SAOUHSC_00819 (Cold shock protein CspA) in Staphylococcus aureus

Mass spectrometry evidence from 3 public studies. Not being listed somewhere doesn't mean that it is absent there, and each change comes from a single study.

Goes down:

• ciprofloxacin-resistant Staphylococcus aureus (strain NCTC 8325 background); A549 cell infection environment vs TSB medium: 2.7× (n=3)
• ciprofloxacin-sensitive Staphylococcus aureus (strain NCTC 8325 background); A549 cell infection environment vs TSB medium: 2.2× (n=3)
• ciprofloxacin-resistant Staphylococcus aureus (strain NCTC 8325 background) vs ciprofloxacin-sensitive Staphylococcus aureus (strain NCTC 8325 background); ciprofloxacin-resistant vs ciprofloxacin-sensitive strain, both in TSB medium: 2× (n=3)
• Staphylococcus aureus USA300 JE2 strains grown in Mueller-Hinton broth; monensin-resistant mutant 1 vs susceptible parent strain: 1.4× (n=2)
• Staphylococcus aureus NCTC 8325 cultures in exponential growth phase; 3.13 µM I16 vs DMSO, exponential phase: 1.9× (n=3)